**Pseudomonas putida motB (Flagellar motor rotation protein)**

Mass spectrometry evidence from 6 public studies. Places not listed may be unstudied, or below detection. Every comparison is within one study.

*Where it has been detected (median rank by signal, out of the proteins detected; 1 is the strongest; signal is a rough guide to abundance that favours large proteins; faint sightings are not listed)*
• cultured cells [no. 960 of 2100 (6 studies, 830 to 1400)]

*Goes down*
• Pseudomonas putida KT2440 strain HGL0496 cultured in M9 glucose medium | isoprenol vs no isoprenol | 1.9-fold (n=3)
• Pseudomonas putida KT2440 strain HGL0638 cultured in M9 glucose medium | isoprenol vs no isoprenol | 1.7-fold (n=3)